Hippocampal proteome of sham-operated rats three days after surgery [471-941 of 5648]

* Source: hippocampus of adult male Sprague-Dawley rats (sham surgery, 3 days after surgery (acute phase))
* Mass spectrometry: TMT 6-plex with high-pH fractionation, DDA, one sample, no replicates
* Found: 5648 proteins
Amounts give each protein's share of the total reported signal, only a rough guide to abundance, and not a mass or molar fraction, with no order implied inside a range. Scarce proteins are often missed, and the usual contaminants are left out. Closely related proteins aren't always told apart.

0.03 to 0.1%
A0A0G2JUX5; A0A140TAA1; Aak1 (AP2-associated protein kinase 1); Abr (Active breakpoint cluster region-related protein); Acaca (Acetyl-CoA carboxylase 1); Aco1 (Cytoplasmic aconitate hydratase); Acot9 (Acyl-CoA thioesterase 9); Acsbg1 (Long-chain-fatty-acid--CoA ligase ACSBG1); Acta1/Actc1/Acta2/… (Actin, alpha skeletal muscle); Actn2 (Actinin alpha 2); Actr1a (Alpha-centractin); Actr2 (Actin-related protein 2); Acy1a/Acy1b (Aminoacylase-1A); Acyp2 (Acylphosphatase-2); Adap1 (Centaurin beta).
Add1 (Alpha-adducin); Add3 (Gamma-adducin); Adh5 (Alcohol dehydrogenase class-3); Afdn (Afadin); Afg3l2 (AFG3 like matrix AAA peptidase subunit 2); Agl (Glycogen debranching enzyme); Ak5 (Adenylate kinase isoenzyme 5); Akr1b1 (Aldo-keto reductase family 1 member B1); Aldh7a1 (Alpha-aminoadipic semialdehyde dehydrogenase); Ampd2 (AMP deaminase 2); Anlnl1 (Anillin); Ap2s1 (AP-2 complex subunit sigma); Ap3d1 (AP-3 complex subunit delta-1); Apoe (Apolipoprotein E); App (Amyloid-beta precursor protein).
Arhgap21 (Rho GTPase-activating protein 21); Arhgdia (Rho GDP-dissociation inhibitor 1); Arhgef2 (Rho guanine nucleotide exchange factor 2); Arl8a (ADP-ribosylation factor like GTPase 8A); Arpc4; Atl1 (Atlastin-1); Atp2b4 (Plasma membrane calcium-transporting ATPase 4); Atp6v1d (V-type proton ATPase subunit D); Atp6v1f (V-type proton ATPase subunit F); Atp6v1g2 (V-type proton ATPase subunit G); Atp6v1h (V-type proton ATPase subunit H); Auh (Methylglutaconyl-CoA hydratase, mitochondrial); Bcap31; Bcas1 (Brain enriched myelin associated protein 1); Blvra (Biliverdin reductase A).
Cacna2d1 (Voltage-dependent calcium channel subunit alpha-2/delta-1); Cacybp (Calcyclin-binding protein); Cadm3 (Cell adhesion molecule 3); Calb2 (Calretinin); Camsap2 (Calmodulin-regulated spectrin-associated protein 2); Cap2 (Adenylyl cyclase-associated protein 2); Capn2 (Calpain-2 catalytic subunit); Capza2 (F-actin-capping protein subunit alpha-2); Cd47 (Leukocyte surface antigen CD47); Cd9 (CD9 antigen); Cep170b (Centrosomal protein 170B); Chchd3 (Coiled-coil-helix-coiled-coil-helix domain containing 3); Chgb (Secretogranin-1); Ckap4 (Cytoskeleton-associated protein 4); Ckap5 (Cytoskeleton-associated protein 5).
Clasp1 (Cytoplasmic linker associated protein 1); Clip2 (CAP-Gly domain-containing linker protein 2); Cnksr2 (Connector enhancer of kinase suppressor of ras 2); Cops2 (COP9 signalosome complex subunit 2); Cops4 (COP9 signalosome complex subunit 4); Coro1c (Coronin); Cox5b (Cytochrome c oxidase subunit 5B, mitochondrial); Cpe (Carboxypeptidase E); Cpne7 (Copine-7); Cse1l (Exportin-2); Csrp1 (Cysteine and glycine-rich protein 1); Ctbp1 (C-terminal-binding protein 1); Ctnna1 (Catenin alpha-1); Ctnnd1 (Catenin delta 1); Cul1 (Cullin-1).
Cul2 (Cullin 2); Cul3 (Cullin-3); Cul4b (Cullin-4B); Cul5 (Cullin-5); Cyc1 (Cytochrome c-1); Cyrib (Fam49b protein); Daam1 (Dishevelled associated activator of morphogenesis 1); Dars1 (Aspartate--tRNA ligase, cytoplasmic); Dclk1 (Doublecortin-like kinase 1); Ddah1 (N(G),N(G)-dimethylarginine dimethylaminohydrolase 1); Ddx1 (ATP-dependent RNA helicase DDX1); Ddx17 (RNA helicase); DDX3Y; Dgkg (Diacylglycerol kinase gamma); Dhx9 (RNA helicase).
Diras2; Dlg3 (Disks large homolog 3); Dnajc5 (DnaJ homolog subfamily C member 5); Dnajc6 (Auxilin); Dnm2 (Dynamin-2); Dnm3 (Dynamin-3); Dock4 (Dedicator of cytokinesis protein 4); Dpp3 (Dipeptidyl peptidase 3); Dpysl4 (Dihydropyrimidinase-related protein 4); Dync1li1 (Cytoplasmic dynein 1 light intermediate chain 1); Ehd1 (EH domain-containing protein 1); Eif3c (Eukaryotic translation initiation factor 3 subunit C); Eif4g1 (Eukaryotic translation initiation factor 4 gamma 1); Eif4g3 (Eukaryotic translation initiation factor 4 gamma, 3); Elavl2 (ELAV-like protein 2).
Elob (Elongin-B); Enpp6 (Glycerophosphocholine cholinephosphodiesterase ENPP6); Eps15l1 (Epidermal growth factor receptor pathway substrate 15-like 1); Etfa (Electron transfer flavoprotein subunit alpha, mitochondrial); Etfb (Electron transfer flavoprotein subunit beta); Etfdh (Electron transfer flavoprotein-ubiquinone oxidoreductase, mitochondrial); Exoc8 (Exocyst complex component 8); Fabp5 (Fatty acid-binding protein 5); Fh (Fumarate hydratase, mitochondrial); Fkbp1a (Peptidyl-prolyl cis-trans isomerase FKBP1A); Fkbp4 (Peptidyl-prolyl cis-trans isomerase FKBP4); Flna; Flot2 (Flotillin-2); G6pdx (Glucose-6-phosphate 1-dehydrogenase); Gabbr2 (Gamma-aminobutyric acid type B receptor subunit 2).
Gabra1 (Gamma-aminobutyric acid receptor subunit alpha-1); Gad2 (Glutamate decarboxylase 2); Gars1 (Glycine--tRNA ligase); Git1 (ARF GTPase-activating protein GIT1); Gja1 (Gap junction alpha-1 protein); Glo1 (Lactoylglutathione lyase); Glod4 (Glyoxalase domain-containing protein 4); Gmds (GDP-mannose 4,6 dehydratase); Gna13 (Guanine nucleotide-binding protein subunit alpha-13); Gnai2 (Guanine nucleotide-binding protein G(i) subunit alpha-2); Gnaq (Guanine nucleotide-binding protein G(q) subunit alpha); Gnb5 (Guanine nucleotide-binding protein subunit beta-5); Gpr158 (Metabotropic glycine receptor); Gps1 (COP9 signalosome complex subunit 1); Grin1 (Glutamate receptor ionotropic, NMDA 1).
Gripap1 (GRIP1-associated protein 1); Grm5 (Metabotropic glutamate receptor 5); Gsk3b (Glycogen synthase kinase-3 beta); Gsta3/Gsta5 (Glutathione S-transferase alpha-3); Gsta4 (Glutathione S-transferase alpha-4); Gstm1 (Glutathione S-transferase Mu 1); Gstm5 (Glutathione S-transferase Mu 5); Gstp1 (Glutathione S-transferase P); Hgs (Hepatocyte growth factor-regulated tyrosine kinase substrate); Hip1r (Huntingtin-interacting protein 1-related protein); Hnrnpa3 (Heterogeneous nuclear ribonucleoprotein A3); Hnrnpd (Heterogeneous nuclear ribonucleoprotein D0); Hnrnpl (Heterogeneous nuclear ribonucleoprotein L); Hnrnpr (Heterogeneous nuclear ribonucleoprotein Q); Homer3 (Homer protein homolog 3).
Hp1bp3 (Heterochromatin protein 1-binding protein 3); Hprt1 (Hypoxanthine-guanine phosphoribosyltransferase); Hsd17b4 (Peroxisomal multifunctional enzyme type 2); Htt (Huntingtin); Idh3g (Isocitrate dehydrogenase [NAD] subunit gamma 1, mitochondrial); Impa1 (Inositol monophosphatase 1); Inpp4a (Inositol polyphosphate-4-phosphatase type I A); Ipo5 (Importin 5); Itsn1 (Intersectin-1); Ivd (Isovaleryl-CoA dehydrogenase, mitochondrial); Kif5b (Kinesin-1 heavy chain); Klc1 (Kinesin light chain 1); Klc2 (Kinesin light chain); Ktn1 (Kinectin 1); Kyat3 (Kynurenine--oxoglutarate transaminase 3).
Lamb2 (Laminin subunit beta-2); Lamc1 (Laminin subunit gamma-1); Lancl1 (Glutathione S-transferase LANCL1); Lancl2 (LanC-like protein 2); Lap3 (Cytosol aminopeptidase); Lgi1 (Leucine-rich glioma-inactivated protein 1); Llgl1 (Lethal(2) giant larvae protein homolog 1); Lmnb2 (Lamin B2); LOC102554591; Lonp1 (Lon protease homolog, mitochondrial); Lrpap1 (Alpha-2-macroglobulin receptor-associated protein); Lrrc7 (Leucine-rich repeat-containing protein 7); Lsamp (Limbic system-associated membrane protein); Lta4h (Leukotriene A-4 hydrolase); Ly6h (Lymphocyte antigen 6H).
Maoa (Amine oxidase [flavin-containing] A); Map7d2 (MAP7 domain-containing protein 2); Marcks (Myristoylated alanine-rich C-kinase substrate); Mars1 (Methionine--tRNA ligase, cytoplasmic); Mpp2 (MAGUK p55 subfamily member 2); Msn (Moesin); Mt-co2 (Cytochrome c oxidase subunit 2); Mthfd1 (C-1-tetrahydrofolate synthase, cytoplasmic); Mthfd1l (Monofunctional C1-tetrahydrofolate synthase, mitochondrial); Mtor (Serine/threonine-protein kinase mTOR); Myo6 (Unconventional myosin-VI); Ndufa10 (NADH dehydrogenase [ubiquinone] 1 alpha subcomplex subunit 10, mitochondrial); Ndufb10 (NADH dehydrogenase [ubiquinone] 1 beta subcomplex subunit 10); Ndufb5 (NADH dehydrogenase [ubiquinone] 1 beta subcomplex subunit 5, mitochondrial); Ndufs2 (NADH dehydrogenase [ubiquinone] iron-sulfur protein 2, mitochondrial).
Ndufs3 (NADH dehydrogenase [ubiquinone] iron-sulfur protein 3, mitochondrial); Necap1 (Adaptin ear-binding coat-associated protein 1); Nedd4l (E3 ubiquitin-protein ligase NEDD4-like); Nf1 (Neurofibromin); Nherf1 (Na(+)/H(+) exchange regulatory cofactor NHE-RF1); Nme2 (Nucleoside diphosphate kinase B); Nos1 (Nitric oxide synthase 1); Nptn (Neuroplastin); Nrxn1 (Neurexin-1); Nsfl1c (NSFL1 cofactor p47); Ogt (UDP-N-acetylglucosamine--peptide N-acetylglucosaminyltransferase 110 kDa subunit); Ola1 (Obg-like ATPase 1); Omg (Oligodendrocyte-myelin glycoprotein); P56571 (ES1 protein homolog, mitochondrial); Pacs1 (Phosphofurin acidic cluster sorting protein 1).
Pafah1b1 (Platelet-activating factor acetylhydrolase IB subunit alpha); Palm (Paralemmin-1); Palm2; Pals2 (Protein associated with LIN7 2, MAGUK p55 family member); Pcbp2 (Poly(rC) binding protein 2); Pck2 (Phosphoenolpyruvate carboxykinase [GTP], mitochondrial); Pcmt1 (Protein-L-isoaspartate(D-aspartate) O-methyltransferase); Pcp4 (Calmodulin regulator protein PCP4); Pcsk1n (ProSAAS); Pdk3; Pea15 (Astrocytic phosphoprotein PEA-15); Pfn2 (Profilin-2); Pgd (6-phosphogluconate dehydrogenase, decarboxylating); Pgm3 (Phosphoacetylglucosamine mutase); Phf24 (PHD finger protein 24).
Pip4k2b (Phosphatidylinositol 5-phosphate 4-kinase type-2 beta); Pip5k1c (Phosphatidylinositol 4-phosphate 5-kinase type-1 gamma); Plaa (Phospholipase A-2-activating protein); Ppa1 (inorganic diphosphatase); Ppm1e (Protein phosphatase 1E); Ppp1r9a (Neurabin-1); Ppp1r9b (Neurabin-2); Ppp2ca (Serine/threonine-protein phosphatase 2A catalytic subunit alpha isoform); Ppp5c (Serine/threonine-protein phosphatase 5); Prdx2 (Peroxiredoxin-2); Prdx3 (Thioredoxin-dependent peroxide reductase, mitochondrial); Prdx5 (Peroxiredoxin-5, mitochondrial); Prkar1a (cAMP-dependent protein kinase type I-alpha regulatory subunit); Prkcb (Protein kinase C); Prkcsh (Glucosidase 2 subunit beta).
Prnp (Major prion protein); Prpf8 (Pre-mRNA-processing-splicing factor 8); Prxl2a (Peroxiredoxin-like 2A); Psap (Prosaposin); Psd3 (Pleckstrin and Sec7 domain containing 3); Psma1 (Proteasome subunit alpha type-1); Psma3 (Proteasome subunit alpha type-3); Psma7 (Proteasome subunit alpha type-7); Psmc4 (26S proteasome regulatory subunit 6B); Psmd1 (26S proteasome non-ATPase regulatory subunit 1); Psmd13 (26S proteasome non-ATPase regulatory subunit 13); Psmd2 (26S proteasome non-ATPase regulatory subunit 2); Ptges3 (Prostaglandin E synthase 3); Ptpn11 (Tyrosine-protein phosphatase non-receptor type 11); Ptprd.
Rab10 (small monomeric GTPase); Rab14 (Ras-related protein Rab-14); Rab3gap2 (Rab3 GTPase-activating protein non-catalytic subunit); Rab5b (small monomeric GTPase); Rab7a (Ras-related protein Rab-7a); Rabgap1 (RAB GTPase activating protein 1); Rac1 (Ras-related C3 botulinum toxin substrate 1); Rack1 (Small ribosomal subunit protein RACK1); Ran/Rasl2-9 (GTP-binding nuclear protein Ran); Rap2b (Ras-related protein Rap-2b); Rapgef2 (Rap guanine nucleotide exchange factor 2); Rasal1 (RAS protein activator like 1); Rasgrf2 (Ras-specific guanine nucleotide-releasing factor 2); Rdx (Radixin); Relch (RAB11-binding protein RELCH).
Rims1 (Regulating synaptic membrane exocytosis protein 1); Rnf14 (RBR-type E3 ubiquitin transferase); Rnpep (Aminopeptidase B); Rpl13 (Large ribosomal subunit protein eL13); Rpl26 (Large ribosomal subunit protein uL24); Rpl3 (Large ribosomal subunit protein uL3); Rpl6 (Large ribosomal subunit protein eL6); Rpl9 (Large ribosomal subunit protein uL6); Rpn1 (Dolichyl-diphosphooligosaccharide--protein glycosyltransferase subunit 1); Rps16 (Small ribosomal subunit protein uS9); Rps18 (Small ribosomal subunit protein uS13); Rps2 (Small ribosomal subunit protein uS5); Rps4x (Small ribosomal subunit protein eS4); Rps5 (Small ribosomal subunit protein uS7); Rps6 (Small ribosomal subunit protein eS6).
Sacm1l (Phosphatidylinositol-3-phosphatase SAC1); Samm50 (Sorting and assembly machinery component 50 homolog); Sars1 (Serine--tRNA ligase, cytoplasmic); Scn2a (Sodium channel protein type 2 subunit alpha); Sdhb (Succinate dehydrogenase [ubiquinone] iron-sulfur subunit, mitochondrial); Sept9 (Septin-9); Septin4 (Septin-4); Septin8 (Septin-8); Sfpq (Splicing factor proline/glutamine rich (Polypyrimidine tract binding protein associated)); Sfxn1 (Sideroflexin); Sfxn5 (Sideroflexin-5); Sgip1 (SH3-containing GRB2-like protein 3-interacting protein 1); Sh3gl3 (Endophilin-A3); Sirpa (Tyrosine-protein phosphatase non-receptor type substrate 1); Slc4a10 (Sodium-driven chloride bicarbonate exchanger).
Slc4a4 (Electrogenic sodium bicarbonate cotransporter 1); Slc6a11 (Sodium- and chloride-dependent GABA transporter 3); Slc6a17 (Sodium-dependent neutral amino acid transporter SLC6A17); Slc8a2 (Sodium/calcium exchanger 2); Slk (STE20-like serine/threonine-protein kinase); Smarcc2 (SWI/SNF related, matrix associated, actin dependent regulator of chromatin, subfamily c, member 2); Sncg (Gamma-synuclein); Snd1 (Staphylococcal nuclease domain-containing protein 1); Snta1 (Alpha-1-syntrophin); Sod2 (Superoxide dismutase [Mn], mitochondrial); Srgap3 (SLIT-ROBO Rho GTPase-activating protein 3); Srsf1 (Serine/arginine-rich splicing factor 1); Stt3a (Dolichyl-diphosphooligosaccharide--protein glycosyltransferase subunit STT3A); Syncrip (Heterogeneous nuclear ribonucleoprotein Q); Taldo1 (Transaldolase).
Tars1 (Threonine--tRNA ligase 1, cytoplasmic); Tbcb (Tubulin-folding cofactor B); Tecr (Very-long-chain enoyl-CoA reductase); Tenm4 (Teneurin transmembrane protein 4); Thop1 (Thimet oligopeptidase); Thy1 (Thy-1 membrane glycoprotein); Timm44 (Mitochondrial import inner membrane translocase subunit TIM44); Tjp2 (Tight junction protein 2); Tmod2 (Tropomodulin-2); Tnc (Tenascin); Tnks1bp1 (Tankyrase 1 binding protein 1); Tomm34 (Mitochondrial import receptor subunit TOM34); Trap1 (Heat shock protein 75 kDa, mitochondrial); Trim2 (Tripartite motif-containing protein 2); Tst (Thiosulfate sulfurtransferase).
Tuba4a (Tubulin alpha-4A chain); Tubb4a; Ube2n (Ubiquitin-conjugating enzyme E2 N); Uggt1 (UDP-glucose:glycoprotein glucosyltransferase 1); Usp14 (Ubiquitin carboxyl-terminal hydrolase); Vars1 (Valine--tRNA ligase); Vcan (Versican core protein); Vps29 (Vacuolar protein sorting-associated protein 29); Vps51 (Vacuolar protein sorting-associated protein 51 homolog); Wars1 (Tryptophan--tRNA ligase, cytoplasmic); Wasf1 (Actin-binding protein WASF1); Wfs1 (Wolframin); Xpnpep1 (Xaa-Pro aminopeptidase 1); Xpo1 (Exportin-1).

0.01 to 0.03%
Ablim2 (Actin-binding LIM protein 2); Acadvl (Very long-chain specific acyl-CoA dehydrogenase, mitochondrial); Adam23 (ADAM metallopeptidase domain 23); Agk (Acylglycerol kinase, mitochondrial); Anp32a (Acidic leucine-rich nuclear phosphoprotein 32 family member A); Ap1m1 (AP-1 complex subunit mu-1); Arhgap23 (Rho GTPase activating protein 23); Arhgef7 (Rho guanine nucleotide exchange factor 7); Calb1 (Calbindin); Cbr1 (Carbonyl reductase [NADPH] 1); Cd151 (CD151 antigen); Cd59 (CD59 glycoprotein); Cd81 (CD81 antigen).
Cdc42 (Cell division control protein 42 homolog); Celf2 (CUGBP Elav-like family member 2); Clu (Clusterin); Cndp2 (Cytosolic non-specific dipeptidase); Cnn3 (Calponin-3); Cntn2 (Contactin-2); Copb2 (Coatomer subunit beta'); Cox6c2 (Cytochrome c oxidase subunit 6C-2); Csde1 (Cold shock domain-containing protein E1); Ctnnd2 (Catenin delta 2); Ctsd (Cathepsin D); Dctn3 (Dynactin 3-like 1); Ddah2 (Putative hydrolase DDAH2).
Dlst (Dihydrolipoyllysine-residue succinyltransferase component of 2-oxoglutarate dehydrogenase complex, mitochondrial); Dnajc11; Dstn (Destrin); Dync1i1 (Cytoplasmic dynein 1 intermediate chain 1); Eef1b2 (Elongation factor 1-beta); Efhd2 (EF-hand domain-containing protein D2); Ehd3 (EH domain-containing protein 3); Eif2s1 (Eukaryotic translation initiation factor 2 subunit 1); Eif5a (Eukaryotic translation initiation factor 5A-1); Erp29 (Endoplasmic reticulum resident protein 29); Erp44; Exoc4 (Exocyst complex component 4); Exoc5 (Exocyst complex component 5).
Fubp1 (Far upstream element-binding protein 1); Ganab (Glucosidase II alpha subunit); Gdap1 (Ganglioside-induced differentiation-associated protein 1); Gnas (Guanine nucleotide-binding protein G(s) subunit alpha isoforms short); Gpd1l (Glycerol-3-phosphate dehydrogenase); Grb2 (Growth factor receptor-bound protein 2); Gria3 (Glutamate receptor); Hacd3 (Very-long-chain (3R)-3-hydroxyacyl-CoA dehydratase); Hnrnpa0 (Heterogeneous nuclear ribonucleoprotein A0); Hnrnpc (Heterogeneous nuclear ribonucleoprotein C); Hnrnpdl (Heterogeneous nuclear ribonucleoprotein D-like); Iars1 (Isoleucine--tRNA ligase, cytoplasmic); Ipo7 (Importin 7).
Ipo9 (Importin 9); Itgav (Integrin subunit alpha V); Krt8 (Keratin, type II cytoskeletal 8); Larp1 (La ribonucleoprotein 1, translational regulator); Lcp1 (Lymphocyte cytosolic protein 1); Map7d1 (MAP7 domain containing 1); Mapk3 (Mitogen-activated protein kinase 3); Marcksl1 (MARCKS-related protein); Mark3 (MAP/microtubule affinity-regulating kinase 3); Mccc2 (Methylcrotonoyl-CoA carboxylase beta chain, mitochondrial); Mfn2 (Mitofusin-2); Mpp3 (MAGUK p55 subfamily member 3); Mtch2 (Mitochondrial carrier homolog 2).
Myl12b/Rlc-a (Myosin regulatory light chain 12B); Naa15 (N(alpha)-acetyltransferase 15, NatA auxiliary subunit); Naxd (ATP-dependent (S)-NAD(P)H-hydrate dehydratase); Ncs1 (Neuronal calcium sensor 1); Ndufa7 (NADH dehydrogenase [ubiquinone] 1 alpha subcomplex subunit 7); Ndufv2 (NADH dehydrogenase [ubiquinone] flavoprotein 2, mitochondrial); Negr1 (Neuronal growth regulator 1); Npm1 (Nucleophosmin); Oga (Protein O-GlcNAcase); Pcdh1 (Protocadherin 1); Pdia4 (Protein disulfide-isomerase A4); Pdia6 (Protein disulfide-isomerase A6); Pepd (Xaa-Pro dipeptidase).
Por (NADPH--cytochrome P450 reductase); Ppfia2 (PTPRF interacting protein alpha 2); Ppm1h (Protein phosphatase 1H); Prep (Prolyl endopeptidase); Psmc5 (26S proteasome regulatory subunit 8); Psmd11 (26S proteasome non-ATPase regulatory subunit 11); Rab1A (Ras-related protein Rab-1A); Rab3c (Ras-related protein Rab-3C); Rad23b (UV excision repair protein RAD23 homolog B); Rpl34 (Large ribosomal subunit protein eL34); Rpl4 (Large ribosomal subunit protein uL4); Rps11 (Small ribosomal subunit protein uS17); Rps8 (Small ribosomal subunit protein eS8).
Rps9 (Small ribosomal subunit protein uS4); Rras2 (RAS related 2); Sacs (Sacsin); Scai (Protein SCAI); Scrn1 (Secernin-1); Sec22b (Vesicle-trafficking protein SEC22b); Sh3gl1 (Endophilin-A2); Shank1 (SH3 and multiple ankyrin repeat domains protein 1); Shank3 (SH3 and multiple ankyrin repeat domains protein 3); Shisa6 (Shisa family member 6); Skp1 (S-phase kinase-associated protein 1); Slc25a1 (Tricarboxylate transport protein, mitochondrial); Slc6a1 (Sodium- and chloride-dependent GABA transporter 1).
Slc8a1 (Sodium/calcium exchanger 1); Slmap (Sarcolemmal membrane-associated protein); Snph (Syntaphilin); Snx4 (Sorting nexin 4); Snx6 (Sorting nexin); Sod1 (Superoxide dismutase [Cu-Zn]); Specc1 (Sperm antigen with calponin homology and coiled-coil domains 1); Srgap2 (SLIT-ROBO Rho GTPase-activating protein 2); Ssb (Lupus La protein homolog); Strap (Serine-threonine kinase receptor-associated protein); Strn (Striatin); Stxbp5 (Syntaxin-binding protein 5); Suclg2 (Succinyl-CoA ligase subunit beta).
Syngr1 (Synaptogyrin-1); Tfg (TRK-fused gene protein); Tmx3 (Protein disulfide-isomerase TMX3); Tpr (Nucleoprotein TPR); Tspan7 (Tetraspanin); Txn (Thioredoxin); Ube2l3; Usp7 (Ubiquitin carboxyl-terminal hydrolase 7); Vps50 (Syndetin); Yars1 (Tyrosine--tRNA ligase, cytoplasmic).